# TGGT1_225050, Adenosylhomocysteinase in Toxoplasma gondii

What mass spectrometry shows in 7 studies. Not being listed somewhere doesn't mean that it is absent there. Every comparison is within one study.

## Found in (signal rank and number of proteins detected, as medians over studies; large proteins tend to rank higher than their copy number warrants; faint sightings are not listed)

- tachyzoites	#80 of 4400 (3 studies, 70 to 89)
- cultured cells	#85 of 2600 (1 study)

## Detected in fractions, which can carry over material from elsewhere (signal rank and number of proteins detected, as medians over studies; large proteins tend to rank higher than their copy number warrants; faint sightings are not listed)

- tachyzoites, secreted proteins	#140 of 610 (1 study)

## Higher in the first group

- Toxoplasma gondii infection vs uninfected — cultured human cells — 25× (n=6)

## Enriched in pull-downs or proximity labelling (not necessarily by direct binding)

- SDHB-HA pull-down vs QCR2-HA pull-down — anti-HA immunoprecipitations from Toxoplasma gondii tachyzoites — 3.3× (n=4)